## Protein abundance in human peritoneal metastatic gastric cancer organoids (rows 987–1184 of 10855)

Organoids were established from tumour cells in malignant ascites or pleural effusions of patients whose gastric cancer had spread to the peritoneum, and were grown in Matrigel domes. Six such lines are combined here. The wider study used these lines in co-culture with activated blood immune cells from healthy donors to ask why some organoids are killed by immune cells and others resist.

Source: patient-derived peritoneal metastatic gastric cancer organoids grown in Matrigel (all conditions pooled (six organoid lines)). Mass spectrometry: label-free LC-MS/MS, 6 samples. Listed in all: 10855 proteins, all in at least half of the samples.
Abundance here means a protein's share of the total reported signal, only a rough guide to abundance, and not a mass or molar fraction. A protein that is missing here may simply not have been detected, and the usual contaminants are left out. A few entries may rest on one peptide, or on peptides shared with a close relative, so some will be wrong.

Rank	Symbol	Accession	Description	Share (%)	Detected in
987	PDXK	O00764	Pyridoxal kinase	0.019	6/6
988	MYO1B	O43795	Unconventional myosin-Ib	0.019	6/6
989	SCARB2	Q14108	Lysosome membrane protein 2	0.019	6/6
990	COLGALT1	Q8NBJ5	Procollagen galactosyltransferase 1	0.019	6/6
991	NUTF2	P61970	Nuclear transport factor 2	0.019	6/6
992	ZMPSTE24	O75844	CAAX prenyl protease 1 homolog	0.019	6/6
993	NUCB1	Q02818	Nucleobindin-1	0.019	6/6
994	ARPC5L	Q9BPX5	Actin-related protein 2/3 complex subunit 5-like protein	0.019	6/6
995	STK24	Q9Y6E0	Serine/threonine-protein kinase 24	0.019	6/6
996	OCIAD2	Q56VL3	OCIA domain-containing protein 2	0.019	6/6
997	GAR1	Q9NY12	H/ACA ribonucleoprotein complex subunit 1	0.019	6/6
998	NSF	P46459	Vesicle-fusing ATPase	0.019	6/6
999	ARPC5	O15511	Actin-related protein 2/3 complex subunit 5	0.019	6/6
1000	EIF3D	O15371	Eukaryotic translation initiation factor 3 subunit D	0.019	6/6
1001	MRPS34	P82930	Small ribosomal subunit protein mS34	0.019	6/6
1002	LONP1	P36776	Lon protease homolog, mitochondrial	0.019	6/6
1003	DARS2	Q6PI48	Aspartate--tRNA ligase, mitochondrial	0.019	6/6
1004	KDELR1	P24390	ER lumen protein-retaining receptor 1	0.019	6/6
1005	AKR1C2	P52895	Aldo-keto reductase family 1 member C2	0.019	6/6
1006	TIMM13	Q9Y5L4	Mitochondrial import inner membrane translocase subunit Tim13	0.019	6/6
1007	HNRNPH3	P31942	Heterogeneous nuclear ribonucleoprotein H3	0.019	6/6
1008	PSMC3	P17980	26S proteasome regulatory subunit 6A	0.019	6/6
1009	AARS1	P49588	Alanine--tRNA ligase, cytoplasmic	0.019	6/6
1010	EIF5B	O60841	Eukaryotic translation initiation factor 5B	0.019	6/6
1011	ACADM	P11310	Medium-chain specific acyl-CoA dehydrogenase, mitochondrial	0.019	6/6
1012	MAPK1	P28482	Mitogen-activated protein kinase 1	0.019	6/6
1013	C3	P01024	Complement C3	0.019	6/6
1014	PFN2	P35080	Profilin-2	0.019	6/6
1015	EIF3F	O00303	Eukaryotic translation initiation factor 3 subunit F	0.019	6/6
1016	TIAL1	Q01085	Nucleolysin TIAR	0.019	6/6
1017	SSRP1	Q08945	FACT complex subunit SSRP1	0.019	6/6
1018	PPP1CB	P62140	Serine/threonine-protein phosphatase PP1-beta catalytic subunit	0.019	6/6
1019	MCM7	P33993	DNA replication licensing factor MCM7	0.019	6/6
1020	KPNA2	P52292	Importin subunit alpha-1	0.019	6/6
1021	FUS	P35637	RNA-binding protein FUS	0.019	6/6
1022	IMUP	Q9GZP8	Immortalization up-regulated protein	0.019	6/6
1023	RRAS	P10301	Ras-related protein R-Ras	0.019	6/6
1024	TARDBP	Q13148	TAR DNA-binding protein 43	0.019	6/6
1025	RANGAP1	P46060	Ran GTPase-activating protein 1	0.019	6/6
1026	RAB27B	O00194	Ras-related protein Rab-27B	0.019	6/6
1027	STAT3	P40763	Signal transducer and activator of transcription 3	0.019	6/6
1028	SYNGR2	O43760	Synaptogyrin-2	0.019	6/6
1029	EIF3E	P60228	Eukaryotic translation initiation factor 3 subunit E	0.018	6/6
1030	DDB1	Q16531	DNA damage-binding protein 1	0.018	6/6
1031	EIF3C	Q99613	Eukaryotic translation initiation factor 3 subunit C	0.018	6/6
1032	CELF1	Q92879	CUGBP Elav-like family member 1	0.018	6/6
1033	EFTUD2	Q15029	116 kDa U5 small nuclear ribonucleoprotein component	0.018	6/6
1034	NPEPPS	P55786	Puromycin-sensitive aminopeptidase	0.018	6/6
1035	ACOT7	O00154	Cytosolic acyl coenzyme A thioester hydrolase	0.018	6/6
1036	HMGB3	O15347	High mobility group protein B3	0.018	6/6
1037	LAP3	P28838	Cytosol aminopeptidase	0.018	6/6
1038	RBBP4	Q09028	Histone-binding protein RBBP4	0.018	6/6
1039	NSFL1C	Q9UNZ2	NSFL1 cofactor p47	0.018	6/6
1040	ACP1	P24666	Low molecular weight phosphotyrosine protein phosphatase	0.018	6/6
1041	MBD1	Q9UIS9	Methyl-CpG-binding domain protein 1	0.018	6/6
1042	G3BP2	Q9UN86	Ras GTPase-activating protein-binding protein 2	0.018	6/6
1043	PPIF	P30405	Peptidyl-prolyl cis-trans isomerase F, mitochondrial	0.018	6/6
1044	CD2AP	Q9Y5K6	CD2-associated protein	0.018	6/6
1045	FN1	P02751	Fibronectin	0.018	6/6
1046	GSS	P48637	Glutathione synthetase	0.018	6/6
1047	PSMD1	Q99460	26S proteasome non-ATPase regulatory subunit 1	0.018	6/6
1048	ACTN1	P12814	Alpha-actinin-1	0.018	6/6
1049	BRI3BP	Q8WY22	BRI3-binding protein	0.018	6/6
1050	KIF5B	P33176	Kinesin-1 heavy chain	0.018	6/6
1051	TMEM14C	Q9P0S9	Transmembrane protein 14C	0.018	6/6
1052	PSMD8	P48556	26S proteasome non-ATPase regulatory subunit 8	0.018	6/6
1053	XRN2	Q9H0D6	5'-3' exoribonuclease 2	0.018	6/6
1054	CPNE3	O75131	Copine-3	0.018	6/6
1055	TMEM43	Q9BTV4	Transmembrane protein 43	0.018	6/6
1056	UBE2L3	P68036	Ubiquitin-conjugating enzyme E2 L3	0.018	6/6
1057	CPOX	P36551	Oxygen-dependent coproporphyrinogen-III oxidase, mitochondrial	0.018	6/6
1058	MANF	P55145	Mesencephalic astrocyte-derived neurotrophic factor	0.018	6/6
1059	RBM25	P49756	RNA-binding protein 25	0.018	6/6
1060	EIF3I	Q13347	Eukaryotic translation initiation factor 3 subunit I	0.018	6/6
1061	QARS1	P47897	Glutamine--tRNA ligase	0.018	6/6
1062	CYP51A1	Q16850	Lanosterol 14-alpha demethylase	0.018	6/6
1063	COX5B	P10606	Cytochrome c oxidase subunit 5B, mitochondrial	0.018	6/6
1064	IDH3B	O43837	Isocitrate dehydrogenase [NAD] subunit beta, mitochondrial	0.018	6/6
1065	PSMD12	O00232	26S proteasome non-ATPase regulatory subunit 12	0.018	6/6
1066	LAMC2	Q13753	Laminin subunit gamma-2	0.018	5/6
1067	SUB1	P53999	Activated RNA polymerase II transcriptional coactivator p15	0.018	6/6
1068	PLPBP	O94903	Pyridoxal phosphate homeostasis protein	0.018	6/6
1069	AHCYL1	O43865	S-adenosylhomocysteine hydrolase-like protein 1	0.018	6/6
1070	CLTB	P09497	Clathrin light chain B	0.018	6/6
1071	CHMP2A	O43633	Charged multivesicular body protein 2a	0.017	6/6
1072	PSMB7	Q99436	Proteasome subunit beta type-7	0.017	6/6
1073	ZNF207	O43670	BUB3-interacting and GLEBS motif-containing protein ZNF207	0.017	6/6
1074	AHNAK2	Q8IVF2	Protein AHNAK2	0.017	6/6
1075	PSMD4	P55036	26S proteasome non-ATPase regulatory subunit 4	0.017	6/6
1076	VAV2	P52735	Guanine nucleotide exchange factor VAV2	0.017	6/6
1077	AKR7A2	O43488	Aflatoxin B1 aldehyde reductase member 2	0.017	6/6
1078	KPNA3	O00505	Importin subunit alpha-4	0.017	6/6
1079	GNS	P15586	N-acetylglucosamine-6-sulfatase	0.017	6/6
1080	ALDH1B1	P30837	Aldehyde dehydrogenase X, mitochondrial	0.017	6/6
1081	DNAJB11	Q9UBS4	DnaJ homolog subfamily B member 11	0.017	6/6
1082	EHD1	Q9H4M9	EH domain-containing protein 1	0.017	6/6
1083	GTF2I	P78347	General transcription factor II-I	0.017	6/6
1084	IPO7	O95373	Importin-7	0.017	6/6
1085	S100A16	Q96FQ6	Protein S100-A16	0.017	6/6
1086	BZW1	Q7L1Q6	eIF5-mimic protein 2	0.017	6/6
1087	PRPS1	P60891	Ribose-phosphate pyrophosphokinase 1	0.017	6/6
1088	UGP2	Q16851	UTP--glucose-1-phosphate uridylyltransferase	0.017	6/6
1089	PSMD11	O00231	26S proteasome non-ATPase regulatory subunit 11	0.017	6/6
1090	SULT2B1	O00204	Sulfotransferase 2B1	0.017	6/6
1091	TWF1	Q12792	Twinfilin-1	0.017	6/6
1092	GDA	Q9Y2T3	Guanine deaminase	0.017	6/6
1093	ME2	P23368	NAD-dependent malic enzyme, mitochondrial	0.017	6/6
1094	CNN2	Q99439	Calponin-2	0.017	6/6
1095	BRD7	Q9NPI1	Bromodomain-containing protein 7	0.017	6/6
1096	CPT2	P23786	Carnitine O-palmitoyltransferase 2, mitochondrial	0.017	6/6
1097	SSR3	Q9UNL2	Translocon-associated protein subunit gamma	0.017	6/6
1098	ACIN1	Q9UKV3	Apoptotic chromatin condensation inducer in the nucleus	0.017	6/6
1099	TOMM34	Q15785	Mitochondrial import receptor subunit TOM34	0.017	6/6
1100	NDUFS1	P28331	NADH-ubiquinone oxidoreductase 75 kDa subunit, mitochondrial	0.017	6/6
1101	TRIR	Q9BQ61	Telomerase RNA component interacting RNase	0.017	6/6
1102	EIF4A2	Q14240	Eukaryotic initiation factor 4A-II	0.017	6/6
1103	DBI	P07108	Acyl-CoA-binding protein	0.017	6/6
1104	CHMP5	Q9NZZ3	Charged multivesicular body protein 5	0.017	6/6
1105	TPM2	P07951	Tropomyosin beta chain	0.017	6/6
1106	NDUFA10	O95299	NADH dehydrogenase [ubiquinone] 1 alpha subcomplex subunit 10, mitochondrial	0.017	6/6
1107	SLAIN2	Q9P270	SLAIN motif-containing protein 2	0.017	6/6
1108	EIF5	P55010	Eukaryotic translation initiation factor 5	0.017	6/6
1109	ARL8B	Q9NVJ2	ADP-ribosylation factor-like protein 8B	0.017	6/6
1110	NEK9	Q8TD19	Serine/threonine-protein kinase Nek9	0.017	6/6
1111	NUDC	Q9Y266	Nuclear migration protein nudC	0.017	6/6
1112	CDH17	Q12864	Cadherin-17	0.017	6/6
1113	AIMP2	Q13155	Aminoacyl tRNA synthase complex-interacting multifunctional protein 2	0.017	6/6
1114	PSMD7	P51665	26S proteasome non-ATPase regulatory subunit 7	0.017	6/6
1115	MTDH	Q86UE4	Protein LYRIC	0.017	6/6
1116	HMGCL	P35914	Hydroxymethylglutaryl-CoA lyase, mitochondrial	0.017	6/6
1117	PDAP1	Q13442	28 kDa heat- and acid-stable phosphoprotein	0.017	6/6
1118	CLDN3	O15551	Claudin-3	0.017	6/6
1119	DKC1	O60832	H/ACA ribonucleoprotein complex subunit DKC1	0.017	6/6
1120	GLS	O94925	Glutaminase kidney isoform, mitochondrial	0.017	6/6
1121	QSOX1	O00391	Sulfhydryl oxidase 1	0.017	6/6
1122	UGT1A10	Q9HAW8	UDP-glucuronosyltransferase 1A10	0.017	6/6
1123	PFDN6	O15212	Prefoldin subunit 6	0.017	6/6
1124	GLOD4	Q9HC38	Glyoxalase domain-containing protein 4	0.017	6/6
1125	ACAA1	P09110	3-ketoacyl-CoA thiolase, peroxisomal	0.017	6/6
1126	CKAP4	Q07065	Cytoskeleton-associated protein 4	0.017	6/6
1127	PLIN3	O60664	Perilipin-3	0.017	6/6
1128	CISD2	Q8N5K1	CDGSH iron-sulfur domain-containing protein 2	0.017	6/6
1129	EMC1	Q8N766	ER membrane protein complex subunit 1	0.017	6/6
1130	MRPS17	Q9Y2R5	Small ribosomal subunit protein uS17m	0.017	6/6
1131	NDUFB3	O43676	NADH dehydrogenase [ubiquinone] 1 beta subcomplex subunit 3	0.017	6/6
1132	AGPAT2	O15120	1-acyl-sn-glycerol-3-phosphate acyltransferase beta	0.016	6/6
1133	RALB	P11234	Ras-related protein Ral-B	0.016	6/6
1134	PMPCB	O75439	Mitochondrial-processing peptidase subunit beta	0.016	6/6
1135	LARP1	Q6PKG0	La-related protein 1	0.016	6/6
1136	KRAS	P01116	GTPase KRas	0.016	6/6
1137	IDE	P14735	Insulin-degrading enzyme	0.016	6/6
1138	TFAM	Q00059	Transcription factor A, mitochondrial	0.016	6/6
1139	GORASP2	Q9H8Y8	Golgi reassembly-stacking protein 2	0.016	6/6
1140	TMED5	Q9Y3A6	Transmembrane emp24 domain-containing protein 5	0.016	6/6
1141	PREB	Q9HCU5	Guanine nucleotide-exchange factor SEC12	0.016	6/6
1142	PSMC6	P62333	26S proteasome regulatory subunit 10B	0.016	6/6
1143	FXR1	P51114	RNA-binding protein FXR1	0.016	6/6
1144	PRRC1	Q96M27	Protein PRRC1	0.016	6/6
1145	ERH	P84090	Enhancer of rudimentary homolog	0.016	6/6
1146	MRTO4	Q9UKD2	mRNA turnover protein 4 homolog	0.016	6/6
1147	NCLN	Q969V3	BOS complex subunit NCLN	0.016	6/6
1148	ARF6	P62330	ADP-ribosylation factor 6	0.016	6/6
1149	COPZ1	P61923	Coatomer subunit zeta-1	0.016	6/6
1150	GALNT2	Q10471	Polypeptide N-acetylgalactosaminyltransferase 2	0.016	6/6
1151	THRAP3	Q9Y2W1	Thyroid hormone receptor-associated protein 3	0.016	6/6
1152	REEP5	Q00765	Receptor expression-enhancing protein 5	0.016	6/6
1153	INS/INS-IGF2	P01308	Insulin	0.016	6/6
1154	DNM1L	O00429	Dynamin-1-like protein	0.016	6/6
1155	CARHSP1	Q9Y2V2	Calcium-regulated heat-stable protein 1	0.016	6/6
1156	PTGES2	Q9H7Z7	Prostaglandin E synthase 2	0.016	6/6
1157	SLC22A18	SLC22A18		0.016	6/6
1158	ACSL4	O60488	Long-chain-fatty-acid--CoA ligase 4	0.016	6/6
1159	H1-10	Q92522	Histone H1.10	0.016	6/6
1160	ABHD14B	Q96IU4	Putative protein-lysine deacylase ABHD14B	0.016	6/6
1161	ATAD3A	Q9NVI7	ATPase family AAA domain-containing protein 3A	0.016	6/6
1162	CDV3	Q9UKY7	Protein CDV3 homolog	0.016	6/6
1163	ARL6IP1	Q15041	ADP-ribosylation factor-like protein 6-interacting protein 1	0.016	6/6
1164	MYO1C	O00159	Unconventional myosin-Ic	0.016	6/6
1165	NAT10	Q9H0A0	RNA cytidine acetyltransferase	0.016	6/6
1166	TJP2	Q9UDY2	Tight junction protein 2	0.016	6/6
1167	SRPRB	Q9Y5M8	Signal recognition particle receptor subunit beta	0.016	6/6
1168	PSPC1	Q8WXF1	Paraspeckle component 1	0.016	6/6
1169	MRPL15	Q9P015	Large ribosomal subunit protein uL15m	0.016	6/6
1170	LACTB2	Q53H82	Endoribonuclease LACTB2	0.016	5/6
1171	PSMC4	P43686	26S proteasome regulatory subunit 6B	0.016	6/6
1172	PFDN2	Q9UHV9	Prefoldin subunit 2	0.016	6/6
1173	DSG2	Q14126	Desmoglein-2	0.016	6/6
1174	FIS1	Q9Y3D6	Mitochondrial fission 1 protein	0.016	6/6
1175	BOLA2	Q9H3K6	BolA-like protein 2	0.016	6/6
1176	PMPCA	Q10713	Mitochondrial-processing peptidase subunit alpha	0.016	6/6
1177	FDXR	P22570	NADPH:adrenodoxin oxidoreductase, mitochondrial	0.016	6/6
1178	API5	Q9BZZ5	Apoptosis inhibitor 5	0.016	6/6
1179	PKP3	Q9Y446	Plakophilin-3	0.016	6/6
1180	POF1B	Q8WVV4	Protein POF1B	0.016	6/6
1181	GSPT1	P15170	Eukaryotic peptide chain release factor GTP-binding subunit ERF3A	0.016	6/6
1182	NDUFA4	O00483	Cytochrome c oxidase subunit NDUFA4	0.016	6/6
1183	ACOX1	Q15067	Peroxisomal acyl-coenzyme A oxidase 1	0.016	6/6
1184	USO1	O60763	General vesicular transport factor p115	0.016	6/6